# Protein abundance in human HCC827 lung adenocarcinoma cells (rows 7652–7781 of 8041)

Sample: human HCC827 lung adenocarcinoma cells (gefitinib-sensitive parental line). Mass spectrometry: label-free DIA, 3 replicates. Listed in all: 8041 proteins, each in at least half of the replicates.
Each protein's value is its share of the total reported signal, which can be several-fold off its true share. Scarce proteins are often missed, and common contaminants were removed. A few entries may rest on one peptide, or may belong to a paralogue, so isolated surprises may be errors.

| gene | protein name | abundance (ppm) | detected in |
| --- | --- | --- | --- |
| AFG1L | AFG1-like ATPase | 1.7 | 2/3 |
| NDFIP2 | NEDD4 family-interacting protein 2 | 1.7 | 3/3 |
| GJB3 | Gap junction beta-3 protein | 1.7 | 2/3 |
| SETMAR | Histone-lysine N-methyltransferase SETMAR | 1.6 | 3/3 |
| ZNF770 | Zinc finger protein 770 | 1.6 | 3/3 |
| MAFK | Transcription factor MafK | 1.6 | 3/3 |
| SLC38A9 | Neutral amino acid transporter 9 | 1.6 | 2/3 |
| UBE2E3 | Ubiquitin-conjugating enzyme E2 E3 | 1.6 | 3/3 |
| LIN37 | Protein lin-37 homolog | 1.6 | 3/3 |
| NTN4 | Netrin-4 | 1.6 | 3/3 |
| ICE2 | Little elongation complex subunit 2 | 1.6 | 3/3 |
| COP1 | E3 ubiquitin-protein ligase COP1 | 1.6 | 2/3 |
| GRB14 | Growth factor receptor-bound protein 14 | 1.6 | 2/3 |
| AMN1 | Protein AMN1 homolog | 1.6 | 3/3 |
| WRN | Bifunctional 3'-5' exonuclease/ATP-dependent helicase WRN | 1.5 | 3/3 |
| CDCA4 | Cell division cycle-associated protein 4 | 1.5 | 2/3 |
| WWC2 | Protein WWC2 | 1.5 | 2/3 |
| ATG14 | Beclin 1-associated autophagy-related key regulator | 1.5 | 3/3 |
| NPRL2 | GATOR1 complex protein NPRL2 | 1.5 | 2/3 |
| MTFR2 | Mitochondrial fission regulator 2 | 1.5 | 3/3 |
| SGMS1 | Phosphatidylcholine:ceramide cholinephosphotransferase 1 | 1.5 | 3/3 |
| BTD | Biotinidase | 1.5 | 3/3 |
| TAF9B | Transcription initiation factor TFIID subunit 9B | 1.5 | 2/3 |
| AMIGO2 | Amphoterin-induced protein 2 | 1.5 | 3/3 |
| CHST6 | Carbohydrate sulfotransferase 6 | 1.5 | 2/3 |
| ZNF3 | Zinc finger protein 3 | 1.5 | 3/3 |
| CTSV | Cathepsin L2 | 1.5 | 2/3 |
| DTNA | Dystrobrevin alpha | 1.5 | 3/3 |
| FOXRED2 | FAD-dependent oxidoreductase domain-containing protein 2 | 1.5 | 3/3 |
| ZDHHC6 | Palmitoyltransferase ZDHHC6 | 1.5 | 3/3 |
| AREG | Amphiregulin | 1.5 | 3/3 |
| CGNL1 | Cingulin-like protein 1 | 1.5 | 3/3 |
| MYSM1 | Deubiquitinase MYSM1 | 1.5 | 3/3 |
| SRSF8 | Serine/arginine-rich splicing factor 8 | 1.4 | 3/3 |
| MT1A | Metallothionein-1A | 1.4 | 3/3 |
| NSD3 | Histone-lysine N-methyltransferase NSD3 | 1.4 | 3/3 |
| CASP8AP2 | CASP8-associated protein 2 | 1.4 | 3/3 |
| SEMA4C | Semaphorin-4C | 1.4 | 2/3 |
| LRRC8B | Volume-regulated anion channel subunit LRRC8B | 1.4 | 3/3 |
| SYK | Tyrosine-protein kinase SYK | 1.4 | 2/3 |
| SLC43A2 | Large neutral amino acids transporter small subunit 4 | 1.4 | 3/3 |
| MYLK2 | Myosin light chain kinase 2, skeletal/cardiac muscle | 1.4 | 2/3 |
| ZBTB43 | Zinc finger and BTB domain-containing protein 43 | 1.4 | 2/3 |
| RNF141 | RING finger protein 141 | 1.4 | 3/3 |
| BCL7B | B-cell CLL/lymphoma 7 protein family member B | 1.4 | 2/3 |
| KDM2B | Lysine-specific demethylase 2B | 1.4 | 2/3 |
| VSIG10 | V-set and immunoglobulin domain-containing protein 10 | 1.4 | 2/3 |
| MYO9A | Unconventional myosin-IXa | 1.4 | 3/3 |
| SUCO | SUN domain-containing ossification factor | 1.4 | 3/3 |
| MEX3D | RNA-binding protein MEX3D | 1.4 | 3/3 |
| PITPNM3 | Membrane-associated phosphatidylinositol transfer protein 3 | 1.4 | 3/3 |
| DDO | D-aspartate oxidase | 1.4 | 2/3 |
| JAG1 | Protein jagged-1 | 1.4 | 3/3 |
| RAB3A | Ras-related protein Rab-3A | 1.4 | 3/3 |
| HERPUD1 | Homocysteine-responsive endoplasmic reticulum-resident ubiquitin-like domain member 1 protein | 1.4 | 3/3 |
| ZNF274 | Neurotrophin receptor-interacting factor homolog | 1.4 | 3/3 |
| LDLRAP1 | Low density lipoprotein receptor adapter protein 1 | 1.4 | 3/3 |
| SLC19A1 | Reduced folate transporter | 1.4 | 3/3 |
| STARD4 | StAR-related lipid transfer protein 4 | 1.3 | 2/3 |
| TCF12 | Transcription factor 12 | 1.3 | 3/3 |
| CCDC186 | Coiled-coil domain-containing protein 186 | 1.3 | 3/3 |
| ACOT2 | Acyl-coenzyme A thioesterase 2, mitochondrial | 1.3 | 2/3 |
| FBXW2 | F-box/WD repeat-containing protein 2 | 1.3 | 2/3 |
| SHROOM1 | Protein Shroom1 | 1.3 | 3/3 |
| ZNF324 | Zinc finger protein 324A | 1.3 | 3/3 |
| POLR2K | DNA-directed RNA polymerases I, II, and III subunit RPABC4 | 1.3 | 3/3 |
| RBBP8 | DNA endonuclease RBBP8 | 1.3 | 2/3 |
| SLC35D1 | Nucleotide sugar transporter SLC35D1 | 1.3 | 3/3 |
| TENT2 | Poly(A) RNA polymerase GLD2 | 1.3 | 3/3 |
| DEPDC1 | DEP domain-containing protein 1A | 1.3 | 3/3 |
| CAMK2A | Calcium/calmodulin-dependent protein kinase type II subunit alpha | 1.3 | 2/3 |
| SMIM13 | Small integral membrane protein 13 | 1.2 | 3/3 |
| JMJD4 | 2-oxoglutarate and iron-dependent oxygenase JMJD4 | 1.2 | 3/3 |
| RAP1GAP | Rap1 GTPase-activating protein 1 | 1.2 | 3/3 |
| WDR83 | WD repeat domain-containing protein 83 | 1.2 | 3/3 |
| ZNF250 | Zinc finger protein 250 | 1.2 | 3/3 |
| ZNF264 | Zinc finger protein 264 | 1.2 | 3/3 |
| PHRF1 | PHD and RING finger domain-containing protein 1 | 1.2 | 3/3 |
| CCNC | Cyclin-C | 1.2 | 3/3 |
| TRIM37 | E3 ubiquitin-protein ligase TRIM37 | 1.2 | 2/3 |
| CDIN1 | CDAN1-interacting nuclease 1 | 1.2 | 2/3 |
| UBXN2A | UBX domain-containing protein 2A | 1.2 | 3/3 |
| SLC5A3 | Sodium/myo-inositol cotransporter | 1.2 | 3/3 |
| RNF166 | E3 ubiquitin-protein ligase RNF166 | 1.2 | 2/3 |
| LSM11 | U7 snRNA-associated Sm-like protein LSm11 | 1.2 | 2/3 |
| POMP | Proteasome maturation protein | 1.2 | 2/3 |
| PPT2 | Lysosomal thioesterase PPT2 | 1.2 | 3/3 |
| ADARB1 | Double-stranded RNA-specific editase 1 | 1.2 | 2/3 |
| DESI2 | Deubiquitinase DESI2 | 1.2 | 3/3 |
| B4GALT3 | Beta-1,4-galactosyltransferase 3 | 1.2 | 3/3 |
| SUOX | Sulfite oxidase, mitochondrial | 1.2 | 3/3 |
| LAPTM4B | Lysosomal-associated transmembrane protein 4B | 1.1 | 3/3 |
| FCHSD2 | F-BAR and double SH3 domains protein 2 | 1.1 | 3/3 |
| INO80E | INO80 complex subunit E | 1.1 | 3/3 |
| ZNF791 | Zinc finger protein 791 | 1.1 | 2/3 |
| ATAD2B | ATPase family AAA domain-containing protein 2B | 1.1 | 2/3 |
| THEM4 | Acyl-coenzyme A thioesterase THEM4 | 1.1 | 2/3 |
| GEN1 | Flap endonuclease GEN homolog 1 | 1.1 | 3/3 |
| METTL21A | Protein N-lysine methyltransferase METTL21A | 1.1 | 2/3 |
| RBM4B | RNA-binding protein 4B | 1.1 | 3/3 |
| TMBIM1 | Protein lifeguard 3 | 1.1 | 3/3 |
| RWDD3 | RWD domain-containing protein 3 | 1.1 | 3/3 |
| PACC1 | Proton-activated chloride channel | 1.1 | 3/3 |
| ECHDC3 | Enoyl-CoA hydratase domain-containing protein 3, mitochondrial | 1.1 | 2/3 |
| IPMK | Inositol polyphosphate multikinase | 1.1 | 3/3 |
| SLC39A4 | Zinc transporter ZIP4 | 1.1 | 2/3 |
| TMEM248 | Transmembrane protein 248 | 1.1 | 3/3 |
| FAM3A | Protein FAM3A | 1.1 | 3/3 |
| SMUG1 | Single-strand selective monofunctional uracil DNA glycosylase | 1.1 | 2/3 |
| PAX9 | Paired box protein Pax-9 | 1.1 | 3/3 |
| ALPK1 | Alpha-protein kinase 1 | 1.1 | 3/3 |
| TOMM40L | Mitochondrial import receptor subunit TOM40B | 1.1 | 3/3 |
| ZNF385A | Zinc finger protein 385A | 1.1 | 3/3 |
| MBTD1 | MBT domain-containing protein 1 | 1.1 | 2/3 |
| ARL13B | ADP-ribosylation factor-like protein 13B | 1 | 3/3 |
| PGGHG | Protein-glucosylgalactosylhydroxylysine glucosidase | 1 | 3/3 |
| ZNF28 | Zinc finger protein 28 | 1 | 3/3 |
| ZNF664 | Zinc finger protein 664 | 1 | 3/3 |
| KAT6B | Histone acetyltransferase KAT6B | 1 | 2/3 |
| SPATA33 | Spermatogenesis-associated protein 33 | 1 | 3/3 |
| ZNF718 | Zinc finger protein 718 | 1 | 2/3 |
| ZNF780A | Zinc finger protein 780A | 1 | 3/3 |
| POLR3H | DNA-directed RNA polymerase III subunit RPC8 | 1 | 3/3 |
| PET117 | Protein PET117 homolog, mitochondrial | 1 | 3/3 |
| FUNDC1 | FUN14 domain-containing protein 1 | 0.99 | 3/3 |
| ZNF273 | Zinc finger protein 273 | 0.99 | 3/3 |
| SMIM11 | Small integral membrane protein 11 | 0.99 | 3/3 |
| MGAT5 | Alpha-1,6-mannosylglycoprotein 6-beta-N-acetylglucosaminyltransferase A | 0.99 | 3/3 |
| MERTK | Tyrosine-protein kinase Mer | 0.99 | 2/3 |
| ZNF66 | Zinc finger protein 66 | 0.98 | 3/3 |